Leaf proteome of the wheat mutant line RYNO3936 under full irrigation before water deficit

RYNO3936 is a wheat (Triticum aestivum) line derived from the drought-sensitive cultivar Tugela DN by sodium azide mutagenesis of seed. It shows delayed senescence and rapid recovery under water deficit. Plants were grown in a greenhouse to the late booting stage, and leaves were sampled on day 0, while still well watered and just before irrigation was withheld.

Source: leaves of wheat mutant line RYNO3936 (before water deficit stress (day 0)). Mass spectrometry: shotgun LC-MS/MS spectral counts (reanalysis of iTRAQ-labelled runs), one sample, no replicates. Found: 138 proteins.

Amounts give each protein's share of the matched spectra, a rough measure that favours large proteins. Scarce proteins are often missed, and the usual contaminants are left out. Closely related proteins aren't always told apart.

- 33 kDa subunit of oxygen evolving system of photosystem II (CAMPLR22A2D_LOCUS2439) [A0A9R1J1K1]; 8%
- Oxygen-evolving enhancer protein 2, chloroplastic (PSBP) [Q00434]; 4.8%
- Oxygen-evolving enhancer protein 3, chloroplastic (CAMPLR22A2D_LOCUS2058) [A0A9R1JFA6]; 2.7%
- Phosphoglycerate kinase, chloroplastic (P12782); 2.7%
- Ribulose bisphosphate carboxylase/oxygenase activase, chloroplastic (CFC21_061325) [A0A9R1GUQ9]; 2.5%
- Histone H4 variant TH011 (P62785); 2.4%
- 50S ribosomal protein L12, chloroplastic (CFC21_035676) [A0A9R1JN01]; 2.3%
- Ribulose bisphosphate carboxylase large chain (rbcL) [P11383]; 2.2%
- Histone H2B.2 (P05621); 2.2%
- Salt stress root protein RS1 (TRAES_3BF114000090CFD_c1) [A0A077RZB4]; 2.1%
- Histone H2A (LOC123121772) [A0A3B6MU88]; 1.7%
- Cold induced 16 (WCI16) [A0A9R1FWH6]; 1.7%
- Ribulose bisphosphate carboxylase small subunit, chloroplastic 2 (RBCS2) [P26667]; 1.6%
- ATP synthase delta chain, chloroplastic (LOC123128356) [A0A3B6NUT1]; 1.5%
- CP12 domain-containing protein (LOC123043233) [A0A3B6BXP4]; 1.5%
- inorganic diphosphatase (CFC21_093912) [A0A9R1LM07]; 1.4%
- RRM domain-containing protein (LOC123113146) [A0A3B6LSH6]; 1.4%
- 20 kDa chaperonin, chloroplastic (LOC123157211) [A0A1D6D1N1]; 1.3%
- Elongation factor 1-alpha (CAMPLR22A2D_LOCUS688) [A0A7H4LBV6]; 1.3%
- 30S ribosomal protein S21, chloroplastic (LOC123127216) [A0A3B6NP62]; 1.1%
- Glyceraldehyde-3-phosphate dehydrogenase (LOC123098850) [A0A3B6JMT4]; 1.1%
- Superoxide dismutase (CAMPLR22A2D_LOCUS1074) [A0A9R1JE65]; 1.1%
- Photosystem I reaction center subunit II, chloroplastic (LOC123113846) [A0A3B6LVQ2]; 1.1%
- RRM domain-containing protein (LOC100415840) [A0A3B6RIX9]; 1.1%
- Peroxiredoxin Q, chloroplastic (PRX1) [Q5S1S6]; 1%
- ATP synthase subunit beta, chloroplastic (atpB) [P20858]; 1%
- Uncharacterized protein (LOC123042845) [A0A3B5XX47]; 1%
- Superoxide dismutase (LOC123154930) [A0A3B6RFK1]; 0.98%
- 20 kDa chaperonin, chloroplastic (LOC123111984) [A0A3B6LM62]; 0.94%
- Histone H1 (P27806); 0.86%
- MBD domain-containing protein (LOC123104890) [A0A3B6KPK4]; 0.86%
- Thaumatin-like protein (CFC21_069600) [A0A9R1HDJ2]; 0.86%
- Photosystem I reaction center subunit N, chloroplastic (CFC21_021853) [A0A9R1EBD6]; 0.83%
- ATP synthase subunit d, mitochondrial (LOC123189142) [A0A3B6AZ05]; 0.83%
- Uncharacterized protein (LOC123114022) [A0A3B6LWV1]; 0.79%
- Maintenance of Photosystem II under High light 2 C-terminal domain-containing protein (LOC123171591) [A0A3B6TNU5]; 0.75%
- Ribosome-recycling factor, chloroplastic (CAMPLR22A2D_LOCUS1885) [A0A9R1ERY6]; 0.75%
- Small ribosomal subunit protein uS5c (CFC21_057593) [A0A9R1GKY2]; 0.71%
- Cold responsive protein (CFC21_063322) [A0A9R1GZ67]; 0.71%
- Sigma 54 modulation/S30EA ribosomal protein C-terminal domain-containing protein (CFC21_075192) [A0A9R1HQ80]; 0.71%
- Large ribosomal subunit protein bL9c (RPL9) [Q8L803]; 0.68%
- EF-hand domain-containing protein (LOC123071135) [A0A3B6FRP4]; 0.68%
- Enoyl reductase (ER) domain-containing protein (LOC123143922) [A0A3B6QBT9]; 0.68%
- STI1/HOP DP domain-containing protein (CFC21_054054) [A0A9R1GCR5]; 0.68%
- Ubiquitin (P69326); 0.68%
- Dehydrin COR410 (COR410) [P46524]; 0.68%
- Acyl carrier protein (LOC123102641) [A0A3B6KEA6]; 0.64%
- Non-specific lipid-transfer protein (LOC123177917) [A0A3B6FF82]; 0.64%
- 40S ribosomal protein S25 (CFC21_053846) [A0A9R1K8E9]; 0.64%
- Uncharacterized protein (LOC123102745) [A0A3B6KEP5]; 0.64%
- Uncharacterized protein (LOC123190327) [W5ASF3]; 0.64%
- Small ribosomal subunit protein bS20c (LOC123070582) [A0A9R1FL66]; 0.64%
- Thylakoid lumenal 15 kDa protein 1, chloroplastic (CFC21_033827) [A0A9R1F2Y1]; 0.64%
- Glutaredoxin-dependent peroxiredoxin (LOC123127185) [A0A3B6NPJ5]; 0.6%
- RRM domain-containing protein (CFC21_016842) [A0A9R1DZL7]; 0.6%
- Cytochrome c oxidase subunit (CAMPLR22A2D_LOCUS1524) [A0A9R1EQM3]; 0.6%
- RuBisCO large subunit-binding protein subunit beta, chloroplastic (LOC123088383) [A0A3B6TBW8]; 0.6%
- Uncharacterized protein (CAMPLR22A2D_LOCUS3009) [A0A7H4LIF9]; 0.56%
- Glycine cleavage system H protein (LOC543355) [A0A3B6NSE8]; 0.53%
- Large ribosomal subunit protein uL23 N-terminal domain-containing protein (LOC123189664) [A0A3B6DFZ1]; 0.53%
- Uncharacterized protein (LOC100125679) [A0A3B6CBN7]; 0.53%
- Thioredoxin domain-containing protein (CFC21_026491) [A0A9R1EKR6]; 0.53%
- HMG1/2-like protein (P40621); 0.53%
- Large ribosomal subunit protein uL3c (CFC21_082452) [A0A9R1L529]; 0.53%
- HMG-I/Y protein HMGa (HMGa) [A0A9R1KT80]; 0.53%
- Photosystem I iron-sulfur center (psaC) [P69415]; 0.49%
- Chloroplast-targeted COR protein (Wcor15) [A0A9R1E4F3]; 0.49%
- Photosystem II repair protein PSB27-H1, chloroplastic (LOC123085784) [A0A3B6HRA6]; 0.49%
- RuBisCO large subunit-binding protein subunit alpha, chloroplastic (P08823); 0.49%
- ATP synthase subunit alpha, chloroplastic (atpA) [P12112]; 0.49%
- Ribosomal protein (CFC21_012140) [A0A9R1IWT2]; 0.49%
- Oryzain alpha chain (LOC123047107) [A0A3B6CEV4]; 0.45%
- Group3 late embryogenesis abundant protein (Wrab17) [A0A9R1GR52]; 0.45%
- Non-specific lipid-transfer protein (ltp9.5) [Q5NE33]; 0.41%
- Elongation factor Tu (CFC21_092695) [A0A9R1LJ63]; 0.41%
- Bifunctional inhibitor/plant lipid transfer protein/seed storage helical domain-containing protein (CFC21_011364) [A0A9R1DMZ2]; 0.41%
- Mitochondrial ATP synthase (LOC123132042) [A0A3B6NLE4]; 0.41%
- NAC-A/B domain-containing protein (LOC123181816) [A0A3B5ZWX4]; 0.41%
- 2-Cys peroxiredoxin BAS1, chloroplastic (LOC123045423) [A0A3B6C702]; 0.41%
- Non-specific lipid-transfer protein (ltp9.4) [Q5NE29]; 0.38%
- K Homology domain-containing protein (LOC123158361) [A0A3B6SEK1]; 0.38%
- Large ribosomal subunit protein uL15/eL18 domain-containing protein (LOC123187969) [A0A3B6AUW8]; 0.38%
- Glyceraldehyde-3-phosphate dehydrogenase (CFC21_024021) [A0A9R1EV54]; 0.38%
- 40S ribosomal protein S4 (CFC21_005863) [A0A9R1DL88]; 0.38%
- Thylakoid lumenal 17.4 kDa protein, chloroplastic (LOC123047687) [A0A3B5XYZ9]; 0.38%
- Hyaluronan/mRNA-binding protein domain-containing protein (LOC123182760) [A0A3B5Y4U2]; 0.38%
- MBD6-5DS (CFC21_075725) [A0A9R1KXN5]; 0.34%
- Glyceraldehyde-3-phosphate dehydrogenase (GAPC6) [A0A3B6PM88]; 0.34%
- Cytochrome b6-f complex iron-sulfur subunit, chloroplastic (petC) [Q7X9A6]; 0.3%
- Cytochrome f (petA) [P05151]; 0.3%
- Small ribosomal subunit protein uS10 (LOC123088168) [A0A3B6TJK6]; 0.3%
- Uncharacterized protein (LOC123058077) [A0A3B5Y2A7]; 0.3%
- Uncharacterized protein (LOC123091437) [A0A3B6IR50]; 0.3%
- Phosphoglycerate kinase, cytosolic (P12783); 0.26%
- 60S acidic ribosomal protein P2A (CAMPLR22A2D_LOCUS2926) [A0A9R1JGA5]; 0.26%
- Non-specific lipid-transfer protein (ltp9.4b) [Q2PCB6]; 0.26%
- Hyaluronan/mRNA-binding protein domain-containing protein (CFC21_008402) [A0A9R1DG76]; 0.26%
- PH domain-containing protein (CFC21_034013) [A0A9R1F290]; 0.26%
- 60S ribosomal protein L22 (CFC21_015454) [A0A9R1DWK0]; 0.26%
- Large ribosomal subunit protein uL11c (LOC123099005) [A0A3B6JNI6]; 0.26%
- Nodulin-related protein 1 (CFC21_034744) [A0A9R1JLP1]; 0.26%
- Uncharacterized protein (CFC21_006200) [A0A9R1DB99]; 0.26%
- Hyaluronan/mRNA-binding protein domain-containing protein (LOC123070755) [A0A077S2Z7]; 0.26%
- Histone H2A (CFC21_082570) [A0A9R1I5P2]; 0.26%
- RRM domain-containing protein (LOC123119132) [A0A3B6MJX3]; 0.23%
- 60S acidic ribosomal protein P1 (CFC21_098223) [A0A3B6RH62]; 0.23%
- DNA/RNA-binding protein Alba-like domain-containing protein (LOC123167065) [A0A3B6TH43]; 0.23%
- Photosystem II D1 processing protein PSB27-H2, chloroplastic (CFC21_073518) [A0A9R1HM77]; 0.23%
- K Homology domain-containing protein (CFC21_092533) [A0A9R1LIS4]; 0.23%
- Plastocyanin (CFC21_094933) [A0A9R1LPD6]; 0.23%
- GrpE protein homolog (CFC21_092809) [A0A9R1MUP6]; 0.23%
- 60S ribosomal protein L36 (LOC123119338) [W5FLH0]; 0.23%
- Translation initiation factor IF-3 (LOC123145886) [A0A3B6QM15]; 0.23%
- NAC-A/B domain-containing protein (LOC123099009) [A0A3B6JRI1]; 0.23%
- Remorin C-terminal domain-containing protein (LOC123046022) [A0A3B6C9T3]; 0.23%
- Thioredoxin M-type, chloroplastic (Q9ZP21); 0.19%
- Peptidyl-prolyl cis-trans isomerase (LOC123131889) [Q93W25]; 0.19%
- Large ribosomal subunit protein uL6c (CFC21_061659) [A0A9R1GU71]; 0.19%
- ATP synthase subunit b', chloroplastic (LOC123097873) [A0A3B6JJL9]; 0.19%
- RRM domain-containing protein (LOC123190359) [A0A3B6B4X9]; 0.19%
- Calmodulin (P04464); 0.19%
- Small ribosomal subunit protein uS17c (CFC21_020129) [A0A9R1E6Z5]; 0.19%
- AIG1-type G domain-containing protein (CFC21_010696) [A0A9R1IV31]; 0.19%
- Calmodulin (CaM13-7A) [A0A3B6RKI0]; 0.15%
- Photosystem II 10 kDa polypeptide, chloroplastic (CFC21_089996) [A0A9R1LDD0]; 0.15%
- Protein HHL1, chloroplastic (CFC21_083556) [A0A9R1I9R3]; 0.15%
- Small ubiquitin-related modifier (LOC123071975) [A0A9R1FPK4]; 0.15%
- 60S acidic ribosomal protein P3 (LOC123148639) [A0A3B6RNX6]; 0.15%
- Eukaryotic translation initiation factor 5A (CAMPLR22A2D_LOCUS2580) [A0A3B6AYN5]; 0.15%
- GrpE protein homolog (LOC123121047) [A0A3B6MQC5]; 0.15%
- Lipocalin/cytosolic fatty-acid binding domain-containing protein (CAMPLR22A2D_LOCUS4702) [A0A7H4LN85]; 0.15%
- Nascent polypeptide-associated complex subunit beta (LOC123181105) [A0A3B5ZSB6]; 0.15%
- 50S ribosomal protein L21, chloroplastic (LOC123144416) [A0A3B6QG11]; 0.15%
- Heat shock 70 kDa protein, mitochondrial (LOC100415839) [A0A3B6EN93]; 0.11%
- GrpE protein homolog (CAMPLR22A2D_LOCUS3036) [A0A7H4LII6]; 0.11%
- Uncharacterized protein (CAMPLR22A2D_LOCUS5093) [A0A7H4LPC2]; 0.11%
- NAD(P)-binding domain-containing protein (CFC21_035855) [A0A9R1F6J2]; 0.11%
- PsbP C-terminal domain-containing protein (CFC21_059517) [A0A9R1GQW1]; 0.11%

The top of the list is dominated by chloroplast proteins: the oxygen-evolving enhancer subunits of photosystem II, and Calvin cycle components such as phosphoglycerate kinase, Rubisco activase, both Rubisco subunits and CP12. Cold- and dehydration-associated proteins, including cold induced 16, a cold responsive protein and dehydrin COR410, are already detected before any stress is applied. Core histones also rank fairly high for a leaf extract. Values are each protein's share of the sample's spectral counts, not absolute amounts.